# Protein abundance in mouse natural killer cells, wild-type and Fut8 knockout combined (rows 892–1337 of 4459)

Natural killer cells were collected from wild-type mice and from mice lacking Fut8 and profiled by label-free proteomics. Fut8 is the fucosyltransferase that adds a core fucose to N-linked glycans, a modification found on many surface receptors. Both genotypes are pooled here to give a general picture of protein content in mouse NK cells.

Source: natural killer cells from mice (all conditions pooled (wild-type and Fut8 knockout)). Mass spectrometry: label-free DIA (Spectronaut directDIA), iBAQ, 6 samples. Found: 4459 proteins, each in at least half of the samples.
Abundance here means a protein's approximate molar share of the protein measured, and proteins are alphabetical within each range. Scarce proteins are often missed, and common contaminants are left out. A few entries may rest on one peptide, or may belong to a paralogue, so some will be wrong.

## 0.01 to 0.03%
gene_name	protein_name
Abce1	ATP-binding cassette sub-family E member 1
Abcf1	ATP-binding cassette sub-family F member 1
Acsl4	Long-chain-fatty-acid--CoA ligase 4
Adprh	ADP-ribosylhydrolase ARH1
Alg5	Dolichyl-phosphate beta-glucosyltransferase
Ap2s1	AP-2 complex subunit sigma
Apbb1ip	Amyloid beta A4 precursor protein-binding family B member 1-interacting protein
Apmap	Adipocyte plasma membrane-associated protein
Apobr	Apolipoprotein B receptor
Apoo	MICOS complex subunit Mic26
Apool	MICOS complex subunit Mic27
Arf4	ADP-ribosylation factor 4
Arhgap25	Rho GTPase-activating protein 25
Arl8a	ADP-ribosylation factor-like protein 8A
Asah1	Acid ceramidase
Asl	Argininosuccinate lyase
Atl3	Atlastin-3
Atp1b3	Sodium/potassium-transporting ATPase subunit beta-3
Atp5mk	ATP synthase F(0) complex subunit k, mitochondrial
Bak1	Bcl-2 homologous antagonist/killer
Bcat2	Branched-chain-amino-acid aminotransferase, mitochondrial
Bcl2	Apoptosis regulator Bcl-2
Bcl2l11	Bcl-2-like protein 11
Bri3bp	BRI3-binding protein
Btf3	Transcription factor BTF3
Cab39	Calcium-binding protein 39
Cars1	Cysteine--tRNA ligase, cytoplasmic
Casp1	Caspase-1
Cbx1	Chromobox protein homolog 1
Cbx5	Chromobox protein homolog 5
Cd244	Natural killer cell receptor 2B4
Cd247	T-cell surface glycoprotein CD3 zeta chain
Cd28	T-cell-specific surface glycoprotein CD28
Cd48	CD48 antigen
Cdk1	Cyclin-dependent kinase 1
Cdk6	Cyclin-dependent kinase 6
Cdv3	Protein CDV3
Chchd3	MICOS complex subunit Mic19
Chd4	DNA helicase
Cisd2	CDGSH iron-sulfur domain-containing protein 2
Clpp	ATP-dependent Clp protease proteolytic subunit, mitochondrial
Cltb	Clathrin light chain B
Cnbp	CCHC-type zinc finger nucleic acid binding protein
Copg1	Coatomer subunit gamma-1
Cpne3	Copine-3
Cse1l	Exportin-2
Csnk2b	Casein kinase II subunit beta
Cst7	Cystatin-F
Ctsc	Dipeptidyl peptidase 1
Dcp1a	mRNA-decapping enzyme 1A
Ddx19a	ATP-dependent RNA helicase DDX19A
Ddx46	Probable ATP-dependent RNA helicase DDX46
Dkc1	H/ACA ribonucleoprotein complex subunit DKC1
Dnaja1	DnaJ homolog subfamily A member 1
Dnaja2	DnaJ homolog subfamily A member 2
Dnajc8	DnaJ homolog subfamily C member 8
Dnajc9	DnaJ homolog subfamily C member 9
Dock8	Dedicator of cytokinesis protein 8
Dok2	Docking protein 2
Drg1	Developmentally-regulated GTP-binding protein 1
Drg2	Developmentally-regulated GTP-binding protein 2
Dync1h1	Cytoplasmic dynein 1 heavy chain 1
Ebna1bp2	Probable rRNA-processing protein EBP2
Ebp	3-beta-hydroxysteroid-Delta(8),Delta(7)-isomerase
Echs1	Enoyl-CoA hydratase, mitochondrial
Edf1	Endothelial differentiation-related factor 1
Eef1e1	Eukaryotic translation elongation factor 1 epsilon-1
Ehd3	EH domain-containing protein 3
Eif1ax	Eukaryotic translation initiation factor 1A, X-chromosomal
Eif4g2	Eukaryotic translation initiation factor 4 gamma 2
Elmo1	Engulfment and cell motility protein 1
Elmo2	Engulfment and cell motility protein 2
Emb	Embigin
Eml2	Echinoderm microtubule-associated protein-like 2
Endod1	Endonuclease domain-containing 1 protein
Esyt2	Extended synaptotagmin-2
Fabp5	Fatty acid-binding protein 5
Fam162a	Protein FAM162A
Flii	Protein flightless-1 homolog
Frg1	Protein FRG1
Gabarapl2	Gamma-aminobutyric acid receptor-associated protein-like 2
Gatd3	Glutamine amidotransferase-like class 1 domain-containing protein 3, mitochondrial
Gbp6	Guanylate-binding protein 6
Gbp7	Guanylate-binding protein 7
Gfus	GDP-L-fucose synthase
Gimap5	GTPase IMAP family member 5
Glb1	Beta-galactosidase
Gls	Glutaminase kidney isoform, mitochondrial
Gmds	GDP-mannose 4,6 dehydratase
Gmppb	Mannose-1-phosphate guanylyltransferase catalytic subunit beta
Golga7	Golgin subfamily A member 7
Grap2	GRB2-related adaptor protein 2
Grhpr	Glyoxylate reductase/hydroxypyruvate reductase
Grpel1	GrpE protein homolog 1, mitochondrial
Gsr	Glutathione reductase, mitochondrial
H2ac21	Histone H2A type 2-B
Hacd3	Very-long-chain (3R)-3-hydroxyacyl-CoA dehydratase 3
Hadh	Hydroxyacyl-coenzyme A dehydrogenase, mitochondrial
Hdac1	Histone deacetylase 1
Hexb	Beta-hexosaminidase subunit beta
Hk2	Hexokinase-2
Hnrnpr	Heterogeneous nuclear ribonucleoprotein R
Hpcal1	Hippocalcin-like protein 1
Hspa14	Heat shock 70 kDa protein 14
Hspbp1	Hsp70-binding protein 1
Hsph1	Heat shock protein 105 kDa
Ide	Insulin-degrading enzyme
Ifi47	GTP-binding protein
Ifngr1	Interferon gamma receptor 1
Igtp	Immunity-related GTPase family M protein 3
Il16	Pro-interleukin-16
Ilf2	Interleukin enhancer-binding factor 2
Ilf3	Interleukin enhancer-binding factor 3
Isoc2a	Isochorismatase domain-containing protein 2A
Itpa	Inosine triphosphate pyrophosphatase
Kif5b	Kinesin-1 heavy chain
Lamtor1	Ragulator complex protein LAMTOR1
Lap3	Cytosol aminopeptidase
Litaf	Lipopolysaccharide-induced tumor necrosis factor-alpha factor homolog
Lpp	Lipoma-preferred partner homolog
Lrpprc	Leucine-rich PPR motif-containing protein, mitochondrial
Lrrc47	Leucine-rich repeat-containing protein 47
Lrrfip1	Leucine-rich repeat flightless-interacting protein 1
Lsm7	U6 snRNA-associated Sm-like protein LSm7
Lss	Lanosterol synthase
Lzic	Protein LZIC
Mad2l1	Mitotic spindle assembly checkpoint protein MAD2A
Map2k1	Dual specificity mitogen-activated protein kinase kinase 1
Mapk14	Mitogen-activated protein kinase 14
Mat2b	Methionine adenosyltransferase 2 subunit beta
Mdp1	Magnesium-dependent phosphatase 1
Memo1	Protein MEMO1
Mfge8	Lactadherin
Micos13	MICOS complex subunit MIC13
Mrpl23	Large ribosomal subunit protein uL23m
Mrps33	Small ribosomal subunit protein mS33
Mrto4	mRNA turnover protein 4 homolog
Mtatp8	ATP synthase F(0) complex subunit 8
Mtdh	Protein LYRIC
Mtpn	Myotrophin
Mvp	Major vault protein
Mydgf	Myeloid-derived growth factor
Myo1f	Myosin-1F-like protein
Naa15	N-alpha-acetyltransferase 15, NatA auxiliary subunit
Nampt	Nicotinamide phosphoribosyltransferase
Ncstn	Nicastrin
Ndufa1	NADH dehydrogenase [ubiquinone] 1 alpha subcomplex subunit 1
Ndufa3	NADH dehydrogenase [ubiquinone] 1 alpha subcomplex subunit 3
Ndufb5	NADH dehydrogenase [ubiquinone] 1 beta subcomplex subunit 5, mitochondrial
Ndufb7	NADH dehydrogenase [ubiquinone] 1 beta subcomplex subunit 7
Ndufb9	NADH dehydrogenase [ubiquinone] 1 beta subcomplex subunit 9
Ndufc2	NADH dehydrogenase [ubiquinone] 1 subunit C2
Ndufs8	NADH dehydrogenase [ubiquinone] iron-sulfur protein 8, mitochondrial
Nedd4	E3 ubiquitin-protein ligase NEDD4
Niban1	Protein Niban 1
Nudt2	Bis(5'-nucleosyl)-tetraphosphatase [asymmetrical]
Numa1	Nuclear mitotic apparatus protein 1
Nup93	Nuclear pore complex protein Nup93
Otulin	Ubiquitin thioesterase otulin
Oxsr1	Serine/threonine-protein kinase OSR1
Parp1	Poly [ADP-ribose] polymerase
Pbdc1	Protein PBDC1
Pcnp	PEST proteolytic signal-containing nuclear protein
Pef1	Peflin
Pepd	Xaa-Pro dipeptidase
Pfas	Phosphoribosylformylglycinamidine synthase
Pfdn5	Prefoldin subunit 5
Phf5a	PHD finger-like domain-containing protein 5A
Pik3r1	Phosphatidylinositol 3-kinase regulatory subunit alpha
Plcg2	1-phosphatidylinositol 4,5-bisphosphate phosphodiesterase gamma-2
Pmm2	Phosphomannomutase 2
Pno1	RNA-binding protein PNO1
Polr2e	DNA-directed RNA polymerases I, II, and III subunit RPABC1
Ppih	Peptidyl-prolyl cis-trans isomerase
Ppil1	Peptidyl-prolyl cis-trans isomerase-like 1
Ppp1cc	Serine/threonine-protein phosphatase PP1-gamma catalytic subunit
Ppp2r2a	Serine/threonine-protein phosphatase 2A 55 kDa regulatory subunit B alpha isoform
Ppp4c	Serine/threonine-protein phosphatase 4 catalytic subunit
Ppt1	Palmitoyl-protein thioesterase 1
Prpsap1	Phosphoribosyl pyrophosphate synthase-associated protein 1
Psmd4	26S proteasome non-ATPase regulatory subunit 4
Psmd5	26S proteasome non-ATPase regulatory subunit 5
Psmg3	Proteasome assembly chaperone 3
Pspc1	Paraspeckle component 1
Psph	Phosphoserine phosphatase
Ptrh2	Peptidyl-tRNA hydrolase 2, mitochondrial
Purb	Transcriptional regulator protein Pur-beta
Pycr2	Pyrroline-5-carboxylate reductase 2
QNG1	Queuosine 5'-phosphate N-glycosylase/hydrolase
Rab4b	Ras-related protein Rab-4B
Rab5a	Ras-related protein Rab-5A
Rab8b	Ras-related protein Rab-8B
Rangap1	Ran GTPase-activating protein 1
Rap1a	Ras-related protein Rap-1A
Raver1	Ribonucleoprotein PTB-binding 1
Rnpep	Aminopeptidase B
Rps6ka1	Non-specific serine/threonine protein kinase
Samm50	Sorting and assembly machinery component 50 homolog
Scin	Scinderin
Scp2	Sterol carrier protein 2
Sdf2l1	Stromal cell-derived factor 2-like protein 1
Sdhc	Succinate dehydrogenase cytochrome b560 subunit, mitochondrial
Sec24c	Sec24-related gene family, member C (S. cerevisiae)
Sephs1	Selenide, water dikinase 1
Sf3a3	Splicing factor 3A subunit 3
Sfxn3	Sideroflexin-3
Sh2d1a	SH2 domain-containing protein 1A
Slc25a24	Mitochondrial adenyl nucleotide antiporter SLC25A24
Slc2a1	Solute carrier family 2, facilitated glucose transporter member 1
Slc2a3	Solute carrier family 2, facilitated glucose transporter member 3
Slc7a5	Large neutral amino acids transporter small subunit 1
Smarca5	SWI/SNF-related matrix-associated actin-dependent regulator of chromatin subfamily A member 5
Smu1	WD40 repeat-containing protein SMU1
Snrnp200	U5 small nuclear ribonucleoprotein 200 kDa helicase
Snx2	Sorting nexin-2
Snx9	Sorting nexin-9
Sp110	Sp110 nuclear body protein
Sptan1	Spectrin alpha chain, non-erythrocytic 1
Sptbn1	Spectrin beta chain, non-erythrocytic 1
Srp54	Signal recognition particle subunit SRP54
Srp68	Signal recognition particle subunit SRP68
Srp72	Signal recognition particle subunit SRP72
Srsf6	Serine/arginine-rich splicing factor 6
Stat3	Signal transducer and activator of transcription 3
Stk17b	Serine/threonine-protein kinase 17B
Stk4	Serine/threonine-protein kinase 4
Sucla2	Succinate--CoA ligase [ADP-forming] subunit beta, mitochondrial
Suclg2	Succinate--CoA ligase [GDP-forming] subunit beta, mitochondrial
Sumo1	Small ubiquitin-related modifier 1
Tax1bp1	Tax1-binding protein 1 homolog
Tfg	TFG protein
Thrap3	Thyroid hormone receptor-associated protein 3
Tial1	Nucleolysin TIAR
Timm17b	Mitochondrial import inner membrane translocase subunit Tim17-B
Tm9sf2	Transmembrane 9 superfamily member 2
Tmem258	Dolichyl-diphosphooligosaccharide--protein glycosyltransferase subunit TMEM258
Tmem43	Transmembrane protein 43
Tradd	Tumor necrosis factor receptor type 1-associated DEATH domain protein
Trpv2	Transient receptor potential cation channel subfamily V member 2
Tspo	Translocator protein
Ttll12	Tubulin--tyrosine ligase-like protein 12
Tubb3	Tubulin beta-3 chain
Twf2	Twinfilin-2
Txnrd1	Thioredoxin reductase 1, cytoplasmic
Ube2z	Ubiquitin-conjugating enzyme E2 Z
Ubxn1	UBX domain-containing protein 1
Ugcg	Ceramide glucosyltransferase
Umps	Uridine 5'-monophosphate synthase
Upf1	Regulator of nonsense transcripts 1
Uqcr10	Cytochrome b-c1 complex subunit 9
Uqcrq	Cytochrome b-c1 complex subunit 8
Vav1	Proto-oncogene vav
Vbp1	Prefoldin subunit 3
Vma21	Vacuolar ATPase assembly integral membrane protein Vma21
Vps36	Vacuolar protein-sorting-associated protein 36
Vps4b	Vacuolar protein sorting-associated protein 4B
Wasf2	Actin-binding protein WASF2
Wdr18	WD repeat-containing protein 18
Xdh	Xanthine dehydrogenase/oxidase
Ykt6	Synaptobrevin homolog YKT6

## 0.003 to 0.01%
symbol	protein
Abcf2	ATP-binding cassette sub-family F member 2
Abi3	ABI gene family member 3
Abr	Active breakpoint cluster region-related protein
Acadm	Medium-chain specific acyl-CoA dehydrogenase, mitochondrial
Aco1	Cytoplasmic aconitate hydratase
Acsl5	Long-chain-fatty-acid--CoA ligase 5
Adprs	ADP-ribosylhydrolase ARH3
Adss1	Adenylosuccinate synthetase isozyme 1
Akr1c13	Aldo-keto reductase family 1 member C13
Ankrd44	Serine/threonine-protein phosphatase 6 regulatory ankyrin repeat subunit B
Ap3s1	AP-3 complex subunit sigma-1
Arfgap2	ADP-ribosylation factor GTPase-activating protein 2
Arfip1	Arfaptin-1
Atg3	Ubiquitin-like-conjugating enzyme ATG3
Atp2a2	Sarcoplasmic/endoplasmic reticulum calcium ATPase 2
Atxn10	Ataxin-10
Atxn2l	Ataxin-2-like protein
Bola2	BolA-like protein 2
Btf3l4	Transcription factor BTF3 homolog 4
Camk2g	Calcium/calmodulin-dependent protein kinase type II subunit gamma
Cast	Calpastatin
Cd82	CD82 antigen
Cdc5l	Cell division cycle 5-like protein
Chmp5	Charged multivesicular body protein 5
Comt	Catechol O-methyltransferase
Cops5	COP9 signalosome complex subunit 5
Cops7a	COP9 signalosome complex subunit 7a
Cops8	COP9 signalosome complex subunit 8
Cpox	Oxygen-dependent coproporphyrinogen-III oxidase, mitochondrial
Cr1l	Complement component receptor 1-like protein
Crot	Peroxisomal carnitine O-octanoyltransferase
Csrp1	Cysteine and glycine-rich protein 1
Cstf2	Cleavage stimulation factor subunit 2
Ctbp1	C-terminal-binding protein 1
Cyfip1	Cytoplasmic FMR1-interacting protein 1
Cyfip2	Cytoplasmic FMR1-interacting protein 2
Dcun1d1	DCN1-like protein 1
Denr	Density-regulated protein
Dnm1l	Dynamin-1-like protein
Dync1li1	Cytoplasmic dynein 1 light intermediate chain 1
Ecpas	Proteasome adapter and scaffold protein ECM29
Eif2a	Eukaryotic translation initiation factor 2A
Eif5b	Eukaryotic translation initiation factor 5B
Eno3	Beta-enolase
Exosc6	Exosome complex component MTR3
Exosc8	Exosome complex component RRP43
Fam177a1	Protein FAM177A1
Fam98b	Protein FAM98B
Far1	Fatty acyl-CoA reductase 1
Fkbp8	Peptidyl-prolyl cis-trans isomerase FKBP8
G3bp2	Ras GTPase-activating protein-binding protein 2
Gatd1	Glutamine amidotransferase-like class 1 domain-containing protein 1
Gba1	Lysosomal acid glucosylceramidase
Get3	ATPase GET3
Gfpt1	Glutamine--fructose-6-phosphate aminotransferase [isomerizing] 1
Gnai3	Guanine nucleotide-binding protein G(i) subunit alpha-3
Gng2	Guanine nucleotide-binding protein G(I)/G(S)/G(O) subunit gamma-2
Gnpnat1	Glucosamine 6-phosphate N-acetyltransferase
Gns	N-acetylglucosamine-6-sulfatase
Grk2	Beta-adrenergic receptor kinase 1
Gtf2f2	General transcription factor IIF subunit 2
Gtpbp1	GTP-binding protein 1
Gyg1	Glycogenin-1
Hcfc1	Host cell factor 1
Hdhd5	Haloacid dehalogenase-like hydrolase domain-containing 5
Hdlbp	Vigilin
Hexa	Beta-hexosaminidase subunit alpha
Hibadh	3-hydroxyisobutyrate dehydrogenase, mitochondrial
Ifitm3	Interferon-induced transmembrane protein 3
Ifng	Interferon gamma
Ipo7	Importin-7
Irgm1	Immunity-related GTPase family M protein 1
Isoc1	Isochorismatase domain-containing protein 1
Itgb3	Integrin beta-3
Klre1	Killer cell lectin-like receptor subfamily E member 1
Lamp1	Lysosome-associated membrane glycoprotein 1
Lamtor3	Ragulator complex protein LAMTOR3
Lman1	Protein ERGIC-53
Lmnb2	Lamin-B2
Lsm2	U6 snRNA-associated Sm-like protein LSm2
Lsm8	U6 snRNA-associated Sm-like protein LSm8
Luc7l3	Luc7-like protein 3
Lxn	Latexin
Map4	Microtubule-associated protein 4
Mlkl	Mixed lineage kinase domain-like protein
Msmo1	Methylsterol monooxygenase 1
Mvd	Diphosphomevalonate decarboxylase
Myo1e	Unconventional myosin-Ie
Naglu	Alpha-N-acetylglucosaminidase
Naxe	NAD(P)H-hydrate epimerase
Ncaph	Condensin complex subunit 2
Ndufa7	NADH dehydrogenase [ubiquinone] 1 alpha subcomplex subunit 7
Ndufb3	NADH dehydrogenase [ubiquinone] 1 beta subcomplex subunit 3
Ndufs6	NADH dehydrogenase [ubiquinone] iron-sulfur protein 6, mitochondrial
Nifk	MKI67 FHA domain-interacting nucleolar phosphoprotein
Nip7	60S ribosome subunit biogenesis protein NIP7 homolog
Nmt1	Glycylpeptide N-tetradecanoyltransferase 1
Nop2	Probable 28S rRNA (cytosine-C(5))-methyltransferase
Npepps	Puromycin-sensitive aminopeptidase
Nt5c3a	Cytosolic 5'-nucleotidase 3A
Nt5c3b	7-methylguanosine phosphate-specific 5'-nucleotidase
Oas1a	2'-5'-oligoadenylate synthase 1A
Oat	Ornithine aminotransferase, mitochondrial
Pacsin2	Protein kinase C and casein kinase substrate in neurons protein 2
Parp9	Protein mono-ADP-ribosyltransferase PARP9
Pcbd2	4a-hydroxytetrahydrobiopterin dehydratase
Pigs	GPI-anchor transamidase component PIGS
Pik3ap1	Phosphoinositide 3-kinase adapter protein 1
Pin4	Peptidyl-prolyl cis-trans isomerase NIMA-interacting 4
Pip4k2a	Phosphatidylinositol 5-phosphate 4-kinase type-2 alpha
Plaa	Phospholipase A-2-activating protein
Plaat3	Phospholipase A and acyltransferase 3
Plec	Plectin
Plgrkt	Plasminogen receptor (KT)
Ppp1r18	Phostensin
Ppp3r1	Calcineurin subunit B type 1
Pqbp1	Polyglutamine-binding protein 1
Psip1	PC4 and SFRS1-interacting protein
Psmd9	26S proteasome non-ATPase regulatory subunit 9
Psmg2	Proteasome assembly chaperone 2
Ptk2b	Non-specific protein-tyrosine kinase
Ptpn1	Tyrosine-protein phosphatase non-receptor type 1
Ptpn7	Tyrosine-protein phosphatase non-receptor type 7
Pycr3	Pyrroline-5-carboxylate reductase 3
Rab27b	Ras-related protein Rab-27B
Rad21	Double-strand-break repair protein rad21 homolog
Rae1	mRNA export factor
Rala	Ras-related protein Ral-A
Rap2a	Ras-related protein Rap-2a
Rassf2	Ras association domain-containing protein 2
Rbm25	RNA-binding protein 25
Rbx1	E3 ubiquitin-protein ligase RBX1
Rfc2	Replication factor C subunit 2
Rhof	Rho-related GTP-binding protein RhoF
Riox2	Ribosomal oxygenase 2
Rnf213	E3 ubiquitin-protein ligase RNF213
Rnmt	mRNA cap guanine-N(7) methyltransferase
Sar1b	Small COPII coat GTPase SAR1B
Scarb2	Lysosome membrane protein 2
Sdr39u1	Epimerase family protein SDR39U1
Sec31a	Protein transport protein Sec31A
Sema4d	Semaphorin-4D
Serpine2	Glia-derived nexin
Sf3a2	Splicing factor 3A subunit 2
Sgpl1	Sphingosine-1-phosphate lyase 1
Sh3gl1	Endophilin-A2
Skap1	Src kinase-associated phosphoprotein 1
Smap1	Stromal membrane-associated protein 1
Smc1a	Structural maintenance of chromosomes protein 1A
Smc3	Structural maintenance of chromosomes protein 3
Snf8	Vacuolar-sorting protein SNF8
Srrt	Serrate RNA effector molecule homolog
Stk39	STE20/SPS1-related proline-alanine-rich protein kinase
Stx8	Syntaxin-8
Synj2bp	Synaptojanin-2-binding protein
Sytl2	Synaptotagmin-like protein 2
Tbc1d10c	Carabin
Tbc1d15	TBC1 domain family member 15
Tcerg1	Transcription elongation regulator 1
Tgfbr2	TGF-beta receptor type-2
Thumpd1	THUMP domain-containing protein 1
Timm50	Mitochondrial import inner membrane translocase subunit TIM50
Tiprl	TIP41-like protein
Tjp1	Tight junction protein ZO-1
Tm9sf4	Transmembrane 9 superfamily member 4
Tmem59	Transmembrane protein 59
Tnfaip8l2	Tumor necrosis factor alpha-induced protein 8-like protein 2
Tnpo1	Transportin-1
Top1	DNA topoisomerase 1
Tor1aip1	Torsin-1A-interacting protein 1
Tpr	Nucleoprotein TPR
Trappc3	Trafficking protein particle complex subunit 3
Ubap2l	Ubiquitin-associated protein 2-like
Ubtf	Nucleolar transcription factor 1
Unc119	Protein unc-119 homolog A
Urod	Uroporphyrinogen decarboxylase
Uso1	General vesicular transport factor p115
Usp39	Ubiquitin carboxyl-terminal hydrolase 39
Vps26a	Vacuolar protein sorting-associated protein 26A
Vps28	Vacuolar protein sorting-associated protein 28 homolog
Vta1	Vacuolar protein sorting-associated protein VTA1 homolog
Vti1b	Vesicle transport through interaction with t-SNAREs 1B homolog
Wbp2	WW domain-binding protein 2
Xcl1	Lymphotactin
Znf207	BUB3-interacting and GLEBS motif-containing protein ZNF207
Znf706	Zinc finger protein 706